PC 19:1_18:1

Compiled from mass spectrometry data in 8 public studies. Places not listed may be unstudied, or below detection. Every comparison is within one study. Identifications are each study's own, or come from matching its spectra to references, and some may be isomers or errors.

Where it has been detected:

skeletal muscle (Danio rerio) — 1 study
bone (Homo sapiens) — 1 study
MIA PaCa-2 cells (Homo sapiens) — 1 study
RCC4 cells (Homo sapiens) — 1 study
liver (Mus musculus) — 1 study
bone marrow-derived macrophages (Mus musculus) — 1 study
optic chiasm (Xenopus laevis) — 1 study

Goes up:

LPS plus IFNγ vs untreated, in bone marrow-derived macrophages from mice: 3.3× (n=4)

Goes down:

vemurafenib-resistant vs parental, in human A375 melanoma cells: 1.5× (n=4)